# Myeloid leukemia factor 2 (MLF2) in Homo sapiens [Q15773] (entries 1 to 271 of 542)

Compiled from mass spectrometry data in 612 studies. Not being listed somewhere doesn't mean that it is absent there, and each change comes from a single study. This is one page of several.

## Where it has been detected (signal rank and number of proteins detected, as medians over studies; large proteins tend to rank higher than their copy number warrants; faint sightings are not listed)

- motor cortex  no. 410 of 3000 (1 study)
- Purkinje cells  no. 500 of 3400 (1 study)
- stratum corneum  no. 600 of 3500 (1 study)
- bronchoalveolar lavage fluid  no. 690 of 4600 (1 study)
- lung airway cells  no. 420 of 1500 (1 study)
- dentate gyrus  no. 810 of 4900 (1 study)
- nasal epithelium ALI culture (Homo sapiens with Severe acute respiratory syndrome coronavirus 2)  no. 810 of 4300 (1 study)
- nasal epithelium ALI culture  no. 860 of 4300 (1 study)
- skin tumor  no. 1100 of 6500 (1 study)
- left ventricle myocardium  no. 800 of 2800 (1 study)
- head and neck squamous cell carcinoma tumor  no. 1500 of 9200 (1 study)
- MD55A3 cells  no. 1400 of 7700 (1 study)
- small airway  no. 830 of 2600 (1 study)
- frontal cortex  no. 1200 of 5100 (2 studies, 1000 to 1300)
- prefrontal cortex  no. 1200 of 5000 (2 studies, 860 to 1600)
- DAOY cells  no. 1600 of 7000 (1 study)
- sensorimotor cortex  no. 1100 of 3200 (1 study)
- middle temporal gyrus  no. 1200 of 3200 (1 study)
- Flp-In T-REx 293 cells  no. 1900 of 8300 (1 study)
- skin organoid epidermis  no. 1800 of 7100 (1 study)
- cerebral cortex  no. 1600 of 5500 (5 studies, 190 to 3000)
- temporal cortex  no. 1500 of 4800 (2 studies, 1300 to 1700)
- RCC4 cells  no. 1800 of 6300 (1 study)
- naive B cells  no. 970 of 1800 (1 study)
- skin  no. 1600 of 4700 (3 studies, 1400 to 2300)
- white matter  no. 1300 of 3100 (4 studies, 430 to 2300)
- interventricular septum  no. 1700 of 5400 (1 study)
- amygdala  no. 970 of 1700 (1 study)
- pancreatic cancer cells  no. 1800 of 5900 (2 studies, 1300 to 2300)
- brain  no. 1700 of 4900 (4 studies, 660 to 2600)
- SK-MEL-239 cells  no. 1700 of 4700 (1 study)
- NT2-D1 cells  no. 1700 of 4800 (1 study)
- cerebellum  no. 1500 of 3500 (4 studies, 1100 to 2200)
- SW480 cells  no. 2100 of 6900 (7 studies, 1800 to 4200)
- Flp-In 293 cells  no. 2300 of 7700 (1 study)
- CA1 region of hippocampus  no. 1900 of 5300 (1 study)
- entorhinal cortex  no. 1800 of 4800 (1 study)
- MDA-MB-435 cells  no. 1200 of 2000 (1 study)
- olfactory bulb  no. 1500 of 3000 (2 studies, 1400 to 1500)
- A-498 cells  no. 2300 of 7400 (1 study)
- LGG275 astrocytoma cells  no. 1900 of 5300 (1 study)
- kidney tubules  no. 1900 of 5000 (1 study)
- MIA PaCa-2 cells  no. 2000 of 5600 (10 studies, middle half 1500 to 2400)
- colon cancer cells  no. 2100 of 6100 (1 study)
- LPS141 cells  no. 2200 of 6600 (1 study)
- N/TERT-1 keratinocytes  no. 2300 of 6900 (1 study)
- 22Rv1 cells  no. 2000 of 5200 (7 studies, 540 to 3200)
- BLM cells  no. 2400 of 7700 (1 study)
- IMR-90 cells  no. 2400 of 7500 (1 study)
- hippocampus  no. 1800 of 4200 (3 studies, 1300 to 1900)
- A431 cells  no. 2500 of 8000 (2 studies, 2500 to 2600)
- iPSC-derived cardiomyocytes  no. 2200 of 6100 (4 studies, 1500 to 4200)
- CHME3 cells  no. 1800 of 3800 (1 study)
- KBM-7 cells  no. 2500 of 7500 (1 study)
- AC16 cells  no. 2300 of 6500 (2 studies, 2300 to 2400)
- HEK293 Flp-In cells  no. 2700 of 8400 (1 study)
- heart left ventricle  no. 2200 of 5500 (3 studies, 1700 to 4800)
- premotor cortex  no. 1800 of 3700 (1 study)
- HBEC3-KT cells  no. 2000 of 4600 (1 study)
- CaOV3 cells  no. 2100 of 5000 (1 study)
- honeycomb cyst airway  no. 1800 of 3500 (1 study)
- melanoma cells  no. 2400 of 6100 (2 studies, 2300 to 2500)
- QBI-293 cells  no. 2500 of 7000 (1 study)
- intrahepatic cholangiocarcinoma cell lines  no. 1600 of 2700 (1 study)
- epidermis  no. 1600 of 2600 (1 study)
- CD8+ T cells  no. 1400 of 2100 (1 study)
- trophoblast stem cells  no. 2200 of 5200 (2 studies, 1900 to 2500)
- NCI-H23 cells  no. 2400 of 6100 (2 studies, 2200 to 2700)
- Huh7 cells  no. 2700 of 7300 (8 studies, middle half 2100 to 4000)
- SW620 cells  no. 2600 of 6700 (4 studies, 2200 to 4000)
- neurons  no. 2400 of 5800 (1 study)
- prostate cancer cells  no. 2900 of 8400 (2 studies, 2100 to 3700)
- substantia nigra  no. 2300 of 5000 (2 studies, 2000 to 2500)
- LNCaP AI cells  no. 2600 of 6700 (1 study)
- LS1034 cells  no. 2900 of 7900 (1 study)
- LS174T cells  no. 2500 of 6000 (1 study)
- JHOC-5 cells  no. 2700 of 6900 (2 studies)
- perirhinal cortex  no. 2300 of 4900 (1 study)
- NCI-H838 cells  no. 1900 of 3100 (1 study)
- MelJuSo cells  no. 2700 of 6700 (1 study)
- trophectoderm-like cells  no. 3100 of 8600 (1 study)
- double-positive cells  no. 2600 of 5800 (1 study)
- epidermal keratinocytes  no. 2000 of 3400 (2 studies, 1800 to 2100)
- T-REx-293 cells  no. 2800 of 7100 (2 studies, 2300 to 3400)
- HK-2 cells  no. 2300 of 4600 (2 studies, 1700 to 2900)
- RKO cells  no. 2700 of 6100 (6 studies, 1500 to 5100)
- A375R cells  no. 2600 of 5600 (1 study)
- HT-29 cells  no. 3000 of 7500 (5 studies, 1900 to 5100)
- OE33 cells  no. 2500 of 5500 (1 study)
- A375 cells  no. 2800 of 6400 (8 studies, middle half 2500 to 3400)
- HCT116 cells  no. 2700 of 6300 (17 studies, middle half 2100 to 3900)
- pancreatic neuroendocrine neoplasm  no. 2900 of 7000 (1 study)
- cholangiocytes  no. 3000 of 7500 (1 study)
- SNU-387 cells  no. 2800 of 6300 (2 studies, 1900 to 3700)
- LX-2 cells  no. 3000 of 7300 (2 studies, 2900 to 3100)
- UM-UC-3 cells  no. 2500 of 5200 (1 study)
- esophagus  no. 2400 of 4600 (4 studies, 1200 to 3000)
- HMC3 cells  no. 3200 of 8100 (2 studies, 2000 to 4400)
- brainstem  no. 2300 of 4000 (1 study)
- glioblastoma primary cells  no. 2000 of 3200 (1 study)
- SK-MEL-147 cells  no. 3200 of 8000 (1 study)
- OPM-2 cells  no. 3200 of 8100 (1 study)
- melanoma tumor  no. 1900 of 2700 (1 study)
- hematopoietic stem cells  no. 2100 of 3500 (1 study)
- SK-MEL-2 cells  no. 2900 of 6600 (1 study)
- left ventricle  no. 2600 of 5300 (4 studies, 1900 to 3500)
- colon organoids  no. 3100 of 7500 (1 study)
- imBMEP-A cells  no. 2100 of 3500 (1 study)
- enteroids  no. 2900 of 6300 (1 study)
- cerebral organoids  no. 2900 of 6500 (4 studies, 810 to 3600)
- A1847 cells  no. 2400 of 4400 (1 study)
- bronchial epithelial cells  no. 2500 of 4600 (2 studies, 2300 to 2700)
- 2102Ep cells  no. 2100 of 3200 (1 study)
- liver  no. 2900 of 6200 (2 studies, 1500 to 4300)
- KYSE-270 cells  no. 3300 of 8300 (1 study)
- OMM2.3 cells  no. 2100 of 3300 (1 study)
- NCI-H292 cells  no. 2800 of 6000 (1 study)
- DLD-1 cells  no. 3000 of 6600 (5 studies, 1800 to 4600)
- lung  no. 3700 of 9800 (2 studies, 3200 to 4100)
- induced pluripotent stem cells  no. 3300 of 7800 (11 studies, middle half 3100 to 4100)
- IGROV1 cells  no. 2700 of 5200 (1 study)
- proximal tubular epithelial cells  no. 3000 of 6400 (1 study)
- KM12C cells  no. 3100 of 6800 (1 study)
- A2780 cells  no. 3200 of 7300 (3 studies, 2800 to 3600)
- H1299 cells  no. 3200 of 7300 (3 studies, 2800 to 4200)
- mesenchymal stem cells  no. 3200 of 7200 (2 studies, 3000 to 3400)
- NCI-H1975 cells  no. 2800 of 5500 (2 studies, 2000 to 3600)
- ACHN cells  no. 2200 of 3400 (1 study)
- PANC-1 cells  no. 3200 of 7200 (2 studies)
- HEK293 cells  no. 3200 of 7100 (32 studies, middle half 2300 to 3900)
- RERF-LC-KJ cells  no. 2200 of 3300 (1 study)
- DKFZ-BT66 cells  no. 2900 of 5700 (1 study)
- SK-N-BE(2) cells  no. 3100 of 6600 (2 studies, 2800 to 3400)
- pluripotent stem cells  no. 2900 of 5600 (1 study)
- CD4+ CAR-T cells  no. 2700 of 5100 (1 study)
- iPSC-derived podocytes  no. 2200 of 3400 (1 study)
- U2OS cells  no. 3200 of 7000 (10 studies, middle half 2200 to 3600)
- synovial fibroblasts  no. 3000 of 6000 (1 study)
- H9 embryonic stem cells  no. 2600 of 4600 (1 study)
- KMS-34 cells  no. 2600 of 4700 (1 study)
- NB1 cells  no. 3500 of 8300 (2 studies, 3300 to 3800)
- bronchial epithelial cells (Homo sapiens with Severe acute respiratory syndrome-related coronavirus)  no. 2900 of 5400 (1 study)
- Ewing sarcoma cells  no. 3300 of 7300 (1 study)
- OKF6/TERT1 cells  no. 2500 of 4100 (1 study)
- iPSC-derived astrocytes  no. 3200 of 6900 (3 studies, 2000 to 4200)
- oral squamous cell carcinoma  no. 2600 of 4600 (1 study)
- A549 cells (Homo sapiens with Influenza A virus)  no. 3300 of 7100 (4 studies, 2900 to 4700)
- HK-2 cells (Homo sapiens with Severe acute respiratory syndrome coronavirus 2)  no. 2600 of 4300 (1 study)
- JSQ-3 cells  no. 2300 of 3300 (1 study)
- SaOS-2 cells  no. 2900 of 5400 (2 studies, 1800 to 4000)
- iPSC-derived cardiomyocyte differentiation culture  no. 2600 of 4400 (1 study)
- NCI-H1650 cells  no. 2300 of 3300 (1 study)
- pancreas  no. 3100 of 6200 (1 study)
- MCF-7 cells  no. 3200 of 6400 (15 studies, middle half 2900 to 3400)
- keratinocytes  no. 2600 of 4400 (2 studies, 2400 to 2900)
- hESC-derived organoids  no. 3400 of 7200 (1 study)
- craniopharyngioma  no. 2400 of 3600 (1 study)
- HEK293T cells  no. 3200 of 6400 (26 studies, middle half 2800 to 3800)
- heart  no. 2600 of 4300 (2 studies, 2500 to 2800)
- cancer cell lines  no. 3400 of 6900 (2 studies, 2100 to 4600)
- A549-ACE2 cells  no. 3000 of 5700 (1 study)
- lung adenocarcinoma cells  no. 3400 of 7100 (2 studies, 2300 to 4500)
- SEM cells  no. 3600 of 8100 (1 study)
- skeletal muscle  no. 2500 of 3900 (2 studies, 2200 to 2800)
- bone marrow mesenchymal stromal cells  no. 3100 of 5800 (1 study)
- brain organoids (Homo sapiens with Oropouche virus)  no. 2900 of 5200 (1 study)
- granulosa cells  no. 2900 of 5200 (2 studies)
- OCI-AML3 cells  no. 2700 of 4300 (1 study)
- GSC456 glioblastoma stem cells  no. 3400 of 7000 (1 study)
- TT cells  no. 3700 of 8100 (1 study)
- HMy2.C1R cells  no. 3600 of 7700 (1 study)
- telencephalic organoids  no. 3100 of 5900 (1 study)
- Jurkat cells  no. 3600 of 7500 (8 studies, middle half 3100 to 4200)
- cortical organoids  no. 3000 of 5500 (2 studies, 2900 to 3200)
- bronchial epithelial cells (Homo sapiens with Severe acute respiratory syndrome coronavirus 2)  no. 3000 of 5400 (1 study)
- VCaP cells  no. 3300 of 6300 (2 studies, 2700 to 3800)
- AC16 cells (Homo sapiens with Severe acute respiratory syndrome coronavirus 2)  no. 2700 of 4400 (1 study)
- SK-N-BE(2) cells (Homo sapiens with Human alphaherpesvirus 3)  no. 3100 of 5600 (1 study)
- BT-474 cells  no. 3700 of 8000 (2 studies, 3400 to 4100)
- K562 cells  no. 3500 of 7100 (11 studies, middle half 3400 to 4000)
- NCI-H2030 cells  no. 3100 of 5600 (2 studies, 2700 to 3500)
- induced neurons  no. 3900 of 8700 (2 studies, 3100 to 4700)
- HaCaT cells  no. 3800 of 8400 (3 studies, 3800 to 4800)
- OV81.2 cells  no. 3600 of 7200 (1 study)
- BJ-5ta cells  no. 3400 of 6400 (1 study)
- A549-ACE2 cells (Homo sapiens with Severe acute respiratory syndrome-related coronavirus)  no. 3200 of 5700 (1 study)
- LNCaP cells  no. 3400 of 6300 (4 studies, 2000 to 4500)
- HAP1 cells  no. 3600 of 7100 (9 studies, middle half 3200 to 4000)
- Ishikawa cells  no. 3500 of 6800 (1 study)
- fibroblasts  no. 2900 of 4700 (3 studies, 2700 to 3500)
- Huh7 cells (Homo sapiens with Severe acute respiratory syndrome coronavirus 2)  no. 2700 of 4200 (1 study)
- A549 cells (Homo sapiens with Human adenovirus C serotype 5)  no. 3200 of 5600 (1 study)
- EBC-1 cells  no. 3600 of 7100 (1 study)
- MFM223 and MDA-MB-231 cells  no. 3600 of 6900 (1 study)
- articular chondrocytes  no. 3600 of 7200 (1 study)
- hepatic stellate cells  no. 3400 of 6400 (1 study)
- pluripotent stem cell-derived neurons  no. 2700 of 4100 (1 study)
- HT-1080 cells  no. 3900 of 8200 (3 studies, 2600 to 4100)
- iPSC-derived cardiac cells  no. 3600 of 6800 (1 study)
- MM.1S cells  no. 3300 of 5800 (2 studies, 3000 to 3600)
- iPSC-derived midbrain progenitor cells  no. 3500 of 6700 (1 study)
- SW1990 cells  no. 3600 of 7000 (1 study)
- OVCAR-3 cells  no. 4000 of 8700 (2 studies, 4000 to 4100)
- SCC13 cells  no. 2900 of 4400 (1 study)
- patient-derived glioblastoma cells  no. 2800 of 4100 (1 study)
- cardiac organoids  no. 3500 of 6600 (1 study)
- BT-549 cells  no. 3700 of 7200 (2 studies, 3500 to 3900)
- myocardium  no. 3400 of 6000 (1 study)
- PC-3 cells  no. 3800 of 7600 (3 studies, 2200 to 5400)
- Caco-2 cells  no. 3400 of 6000 (4 studies, 1500 to 4500)
- Hs 578T cells  no. 3200 of 5500 (1 study)
- CD4+ T cells  no. 3800 of 7700 (2 studies, 3000 to 4700)
- AGS cells  no. 3500 of 6500 (2 studies, 3400 to 3600)
- neural progenitor cells  no. 3700 of 7300 (3 studies, 2700 to 4000)
- OV231 cells  no. 3700 of 7200 (1 study)
- BeWo b30 cells  no. 2800 of 4000 (1 study)
- lymphoma cell lines  no. 4200 of 9100 (1 study)
- LP-1 cells  no. 4000 of 8100 (1 study)
- T cells  no. 2800 of 4000 (1 study)
- NIH:OVCAR-3 cells  no. 3100 of 4900 (1 study)
- T47D cells  no. 3700 of 6900 (1 study)
- A549 cells (Homo sapiens with Influenza B virus)  no. 3200 of 5300 (1 study)
- Kasumi-1 cells  no. 3000 of 4500 (1 study)
- skin fibroblasts  no. 3200 of 5000 (2 studies, 3000 to 3300)
- hepatocytes  no. 3100 of 4800 (2 studies, 3100 to 3200)
- mobilized peripheral blood CD34+ cells  no. 4100 of 8300 (1 study)
- iPSC-derived cortical neurons  no. 3300 of 5500 (2 studies, 2900 to 3700)
- GP2d cells  no. 3600 of 6200 (1 study)
- Caco-2 cells (Homo sapiens with Severe acute respiratory syndrome coronavirus 2)  no. 3600 of 6100 (2 studies, 2800 to 4400)
- iPSC-derived neurons  no. 4100 of 8100 (3 studies, 950 to 4900)
- Ramos cells  no. 3800 of 6800 (1 study)
- MOLT-4 cells  no. 3400 of 5600 (2 studies, 3000 to 3800)
- OVCAR-8 cells  no. 3700 of 6300 (2 studies, 3400 to 3900)
- A549-ACE2 cells (Homo sapiens with Severe acute respiratory syndrome coronavirus 2)  no. 3500 of 5700 (1 study)
- HLE-B3 cells  no. 3100 of 4600 (1 study)
- transplanted colon organoids  no. 3800 of 6700 (1 study)
- breast  no. 3500 of 5900 (1 study)
- ovarian tumor  no. 4200 of 8100 (2 studies, 4100 to 4300)
- metastatic pancreatic ductal adenocarcinoma tumor  no. 3900 of 7000 (1 study)
- SK-N-SH cells (Homo sapiens with Severe acute respiratory syndrome coronavirus 2)  no. 3200 of 4600 (1 study)
- KM12 cells  no. 3800 of 6700 (1 study)
- SH-SY5Y cells  no. 4200 of 8000 (10 studies, middle half 3500 to 4700)
- luminal progenitor cells  no. 3600 of 5800 (1 study)
- DKFZ-BT40 cells  no. 3500 of 5600 (1 study)
- prostate cancer organoids  no. 4000 of 7100 (1 study)
- SUM159PT cells  no. 3900 of 6800 (2 studies, 3500 to 4300)
- A549 cells  no. 4000 of 7100 (18 studies, middle half 3100 to 4500)
- monocyte-derived macrophages  no. 3600 of 5800 (2 studies)
- sperm  no. 3900 of 6800 (2 studies, 2400 to 5400)
- iPSC-derived astrocytes (Homo sapiens with JC polyomavirus)  no. 4200 of 7600 (1 study)
- U-937 cells  no. 3500 of 5500 (2 studies, 2300 to 4800)
- SW1463 cells  no. 4400 of 8600 (1 study)
- A673 cells  no. 3700 of 5900 (2 studies, 3100 to 4300)
- MV4-11 cells  no. 4100 of 7400 (3 studies, 2900 to 5100)
- midbrain organoids  no. 3800 of 6300 (1 study)
- KURAMOCHI cells  no. 3400 of 5100 (1 study)
- T24 cells  no. 4200 of 7700 (2 studies, 3400 to 5100)
- RC-K8 cells  no. 4300 of 7800 (1 study)
- MDA-MB-231 cells  no. 3800 of 6400 (11 studies, middle half 3000 to 3900)
- choroid plexus organoids  no. 3800 of 6300 (1 study)
- SU.86.86 cells  no. 4300 of 7900 (1 study)
- embryoid bodies  no. 4100 of 7200 (1 study)
- KM12SM cells  no. 4000 of 6700 (1 study)
- PEO1 cells  no. 3900 of 6300 (1 study)
- HepG2 cells  no. 4400 of 8200 (7 studies, 3200 to 5700)
- adrenal gland  no. 4100 of 6900 (2 studies, 3000 to 5200)
- valve interstitial cells  no. 4300 of 7600 (1 study)
- leukemic stem/progenitor cells  no. 4400 of 7800 (1 study)
- Calu-3 cells  no. 4300 of 7400 (2 studies, 4000 to 4600)
- OECM-1 cells  no. 4100 of 6700 (1 study)
- medulloblastoma  no. 4400 of 7700 (2 studies, 4000 to 4800)